TGGT1_257680, myosin light chain MLC1 in Toxoplasma gondii

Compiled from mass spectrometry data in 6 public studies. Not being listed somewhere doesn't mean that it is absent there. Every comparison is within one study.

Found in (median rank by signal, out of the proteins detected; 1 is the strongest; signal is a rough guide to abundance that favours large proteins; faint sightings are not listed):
• cultured cells	no. 95 of 2600 (1 study)
• tachyzoites	no. 200 of 4400 (3 studies, 160 to 240)

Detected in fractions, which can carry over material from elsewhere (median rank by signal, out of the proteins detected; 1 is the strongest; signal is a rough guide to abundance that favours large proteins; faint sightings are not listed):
• tachyzoites, cytoskeleton	no. 42 of 980 (1 study)

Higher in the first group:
• Toxoplasma gondii infection vs uninfected, in cultured human cells: quantified only in infected (n=6)